TRAF3IP3 TRAF3-interacting JNK-activating modulator in Homo sapiens

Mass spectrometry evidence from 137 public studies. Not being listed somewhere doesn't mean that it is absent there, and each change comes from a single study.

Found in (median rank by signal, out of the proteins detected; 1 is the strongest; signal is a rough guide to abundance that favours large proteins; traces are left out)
* CD4+CCR6+ T cells; #240 of 5000 (1 study)
* melanoma tumor; #250 of 2700 (1 study)
* memory T cells; #450 of 5500 (1 study)
* JJN-3 cells; #560 of 8400 (1 study)
* regulatory T cells; #360 of 3100 (1 study)
* conventional CD4+ T cells; #370 of 3000 (1 study)
* B cells; #490 of 4400 (2 studies, 170 to 820)
* CD3+ T cells; #410 of 3100 (1 study)
* naive T cells; #600 of 5400 (1 study)
* umbilical cord blood; #430 of 2200 (1 study)
* peripheral blood mononuclear cells; #860 of 5900 (5 studies, 730 to 2300)
* thymus; #620 of 3100 (1 study)
* CD4+ T cells; #640 of 2700 (5 studies, 140 to 1200)
* chronic lymphocytic leukemia cells; #790 of 3800 (3 studies, 710 to 1200)
* NCI-H929 cells; #1300 of 8500 (1 study)
* naive B cells; #840 of 3300 (2 studies, 820 to 850)
* induced regulatory T cells; #900 of 3500 (1 study)
* CD8+ CAR-T cells; #1300 of 6400 (1 study)
* activated CD4+ T cells; #940 of 3400 (1 study)
* CD4+ CAR-T cells; #1200 of 5100 (1 study)
* bone marrow plasma cells; #1100 of 4400 (2 studies, 870 to 1300)
* peripheral blood leukocytes; #1200 of 4100 (1 study)
* CD8+ T cells; #830 of 2100 (3 studies, 560 to 890)
* skin mast cells; #990 of 2900 (1 study)
* head and neck squamous cell carcinoma tumor; #1800 of 9200 (1 study)
* peripheral blood leukemia cells; #1400 of 5600 (3 studies, 1100 to 1600)
* adipose tissue mast cells; #1100 of 3000 (1 study)
* T cells; #1200 of 3900 (6 studies, 610 to 2600)
* T-ALL cells; #1900 of 7500 (1 study)
* peripheral blood AML blasts; #1700 of 5500 (1 study)
* AML cells; #1800 of 5700 (3 studies, 1600 to 1900)
* OCI-AML2 cells; #1700 of 5200 (2 studies, 1600 to 1900)
* CD34+ hematopoietic stem/progenitor cells; #2000 of 7000 (1 study)
* acute myeloid leukemia cells; #1600 of 4300 (1 study)
* AML blasts; #1900 of 5800 (2 studies, 1200 to 2600)
* colon organoids; #2100 of 6800 (1 study)
* CD8+ T cell clones; #1400 of 2800 (1 study)
* Jurkat cells; #2100 of 6500 (15 studies, middle half 1500 to 3400)
* monocytes; #1500 of 3400 (2 studies, 970 to 2100)
* HPB-ALL cells; #1500 of 3200 (1 study)
* KBM-7 cells; #2300 of 7500 (1 study)
* MM.1S cells; #2000 of 5600 (8 studies, middle half 1800 to 2600)
* leukemic stem/progenitor cells; #2400 of 7800 (1 study)
* KG-1 cells; #2200 of 6000 (1 study)
* melanoma; #2400 of 7300 (1 study)
* tonsil; #2000 of 5000 (1 study)
* HMy2.C1R cells; #2600 of 7700 (1 study)
* RC-K8 cells; #2700 of 7800 (1 study)
* T2 cells; #2200 of 4700 (1 study)
* MV4-11 cells; #2500 of 6300 (6 studies, 2000 to 3800)
* mobilized peripheral blood CD34+ cells; #2900 of 8300 (1 study)
* SIG-M5 cells; #2400 of 5800 (1 study)
* skin-derived mast cells; #2100 of 4100 (1 study)
* lymphoma cell lines; #3100 of 9100 (1 study)
* neutrophils; #1800 of 3100 (4 studies, 1800 to 2500)
* low-density neutrophils; #1800 of 3100 (1 study)
* MOLT-16 cells; #1900 of 3400 (1 study)
* KG-1a cells; #2600 of 6000 (1 study)
* MOLT-4 cells; #2500 of 5600 (2 studies, 2500 to 2600)
* U1 cells (Homo sapiens with Human immunodeficiency virus 1); #2800 of 6400 (1 study)
* LOUCY cells; #2100 of 3600 (1 study)
* blood neutrophils; #2300 of 4200 (4 studies, 1900 to 2600)
* OCI-AML3 cells; #2300 of 4300 (3 studies, 1900 to 2900)
* U937 cells; #2600 of 5400 (6 studies, 2300 to 2800)
* hCMEC/D3 cells; #2100 of 3200 (1 study)
* BeWo b30 cells; #2300 of 4000 (1 study)
* ALL-SIL cells; #2100 of 3300 (1 study)
* PL-21 cells; #2800 of 5700 (1 study)
* RS4;11 cells; #2800 of 5800 (1 study)
* AMO-1 cells; #2700 of 5300 (1 study)
* Mono-Mac-6 cells; #2900 of 6000 (1 study)
* MOLM-13 cells; #3200 of 7600 (2 studies, 2200 to 4300)
* HL-60 cells; #2800 of 5500 (2 studies, 2600 to 3000)
* NB4 cells; #2700 of 4900 (2 studies, 2600 to 2800)
* spleen; #2200 of 3200 (1 study)
* MM6 cells; #3000 of 5900 (1 study)
* SD-1 cells; #3100 of 5700 (1 study)
* THP-1 macrophages; #2900 of 4900 (5 studies, 2100 to 4200)
* THP-1 cells; #3000 of 5200 (8 studies, middle half 2200 to 3400)
* EOL-1 cells; #3200 of 5900 (1 study)
* pancreas; #3300 of 6200 (1 study)
* pleura; #3200 of 5500 (1 study)
* lung tumor; #3600 of 6800 (2 studies)
* LP-1 cells; #3900 of 8100 (1 study)
* iPSC-derived microglia; #3600 of 6500 (1 study)
* ML-2 cells; #3400 of 5800 (1 study)
* OCI-AML5 cells; #3400 of 5900 (1 study)
* ME-1 cells; #3500 of 5800 (1 study)
* pelvis; #3500 of 5400 (1 study)
* vertebra; #3600 of 5700 (1 study)
* SKM-1 cells; #3800 of 6000 (1 study)
* THP-1 macrophages (Homo sapiens with Vaccinia virus); #4400 of 7200 (1 study)
* OPM-2 cells; #4700 of 8100 (1 study)
* mesenchymal stem cells; #5000 of 7500 (1 study)
* iPSC-derived macrophages; #5600 of 9100 (1 study)
* SEM cells; #5300 of 8100 (1 study)
* cultured cancer cells; #5500 of 8300 (1 study)
* colorectal tumor; #6000 of 10000 (1 study)

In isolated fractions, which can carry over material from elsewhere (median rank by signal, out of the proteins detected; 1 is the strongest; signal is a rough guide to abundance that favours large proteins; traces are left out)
* T47D cells, mitochondria; #560 of 2100 (1 study)

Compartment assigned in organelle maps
* endoplasmic reticulum (UniProt gives cell membrane and Golgi); THP-1 cells

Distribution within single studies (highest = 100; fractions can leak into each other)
* haematopoietic and lymphoid cancer cell lines 100, bone cancer cell lines 11, urinary tract cancer cells 9, prostate cancer cell lines 9, down to thyroid cancer cells 5
* HCC1569 cells 100, BT-549 cells 14, HCC1954 cells 10, HCC1187 cells 10, down to LCC2 cells 6
* HCC1143 cells 100, HCC38 cells 12, BT-20 cells 9, HCC1419 cells 9, down to MDA-MB-157 cells 6
* Kupffer cells 100
* OCI-AML2 cells 100, OCI-AML3 cells 75, MV4-11 cells 67, MOLM-13 cells 61, down to PLB-985 cells 7
* TALL-104 cells 100, CCRF-HSB-2 cells 62, COG-LL-317 cells 62, COG-LL-332h cells 61, down to NALM-6 cells 12
* CCRF-SB cells 100, MOLT-3 cells 99, COG-LL-332h cells 96, HPB-ALL cells 95, down to NALM-6 cells 29
* Jurkat cells 100, HEK293T cells 11, CAL-33 cells 8, SK-N-AS cells 6
* Jurkat cells 100, RKO cells 1, U2OS cells 1, HepG2 cells 1, down to HEK293 cells 1

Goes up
* CTCF degradation by IAA (48 h) vs untreated — human SEM B-cell acute lymphoblastic leukemia cells carrying an auxin-inducible degron on CTCF — 1.5-fold (n=3)
* DOT1L inhibitor plus EZH2 inhibitor vs DMSO — human SU-DHL-6 diffuse large B cell lymphoma cells — 1.5-fold (n=4)
* type B3 thymoma vs type A thymoma — human thymus tissue — quantified only in thymoma B3 (n=5)
* prostratin vs untreated — human U1 promonocytic cells latently infected with HIV-1 — 1.4-fold (n=3)
* DON vs untreated — human U1 promonocytic cells latently infected with HIV-1 — 1.3-fold (n=3)
* DON plus prostratin vs untreated — human U1 promonocytic cells latently infected with HIV-1 — 1.3-fold (n=3)
* prostratin vs untreated — human U937 promonocytic cells — 1.4-fold (n=3)
* DON plus prostratin vs untreated — human U937 promonocytic cells — 1.4-fold (n=3)

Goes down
* EBV infection (2 days) vs uninfected — primary B cells isolated from human peripheral blood and cultured — 1.8-fold (n=3)
* EBV infection (4 days) vs uninfected — primary B cells isolated from human peripheral blood and cultured — 3.2-fold (n=3)
* EBV infection (7 days) vs uninfected — primary B cells isolated from human peripheral blood and cultured — 3.3-fold (n=3)
* EBV infection (14 days) vs uninfected — primary B cells isolated from human peripheral blood and cultured — 3-fold (n=3)
* EBV infection (28 days) vs uninfected — primary B cells isolated from human peripheral blood and cultured — 2.9-fold (n=3)
* ML-792 (SUMOi) vs DMSO, 24 h after induction — chromatin fraction of human BLaER1 cells — 3.9-fold (n=3)
* 96 h after BCR stimulation vs before stimulation — primary chronic lymphocytic leukemia B cells from peripheral blood of patients, cultured ex vivo — 1.9-fold (n=6)
* M1 macrophages vs monocytes — monocyte-derived myeloid cells from healthy human blood donors vs monocytes from healthy human blood donors — quantified only in Monocytes (n=3)
* EZH2 inhibitor vs DMSO — human OCI-Ly18 diffuse large B cell lymphoma cells — 2.1-fold (n=4)
* PMA-differentiated M0 macrophages vs undifferentiated THP-1 monocytes — PMA-differentiated human THP-1 macrophages vs human THP-1 cells — 1.7-fold (n=3)

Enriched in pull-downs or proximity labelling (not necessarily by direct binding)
* UltraID-MALT1 wild type vs UltraID-P2A-MALT1 control — streptavidin pull-downs of biotin-labelled proteins from MALT1-knockout Jurkat cells reconstituted with UltraID constructs — quantified only in UltraID-MALT1 wt (n=3)

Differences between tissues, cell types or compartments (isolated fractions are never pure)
* membrane/organelle fraction vs cytosol, resting cells — Homo sapiens CD4+ T cells — 6.7-fold higher (n=3)
* monocytes vs CD8+ T cells — Homo sapiens — 5.6-fold lower (n=4)